== Bacteroides thetaiotaomicron nrfA (Cytochrome c-552) ==

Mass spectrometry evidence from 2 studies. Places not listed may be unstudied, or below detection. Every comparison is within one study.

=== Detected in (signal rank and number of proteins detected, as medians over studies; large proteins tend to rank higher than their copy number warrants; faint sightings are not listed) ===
- cultured cells (Bacteroides thetaiotaomicron with Agathobacter rectalis) — #1200 of 2000 (1 study)

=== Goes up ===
- egg-white protein vs glucose as sole carbon source [Bacteroides thetaiotaomicron VPI-5482 cultures in minimal medium]: quantified only in Egg white (n=3)
- mucin vs glucose as sole carbon source [Bacteroides thetaiotaomicron VPI-5482 cultures in minimal medium]: quantified only in Mucin (n=3)
- soy protein vs glucose as sole carbon source [Bacteroides thetaiotaomicron VPI-5482 cultures in minimal medium]: quantified only in Soy protein (n=3)
- co-culture with Agathobacter rectalis vs mono-culture [Bacteroides thetaiotaomicron grown anaerobically in mGAM medium]: quantified only in with A. rectalis (n=4)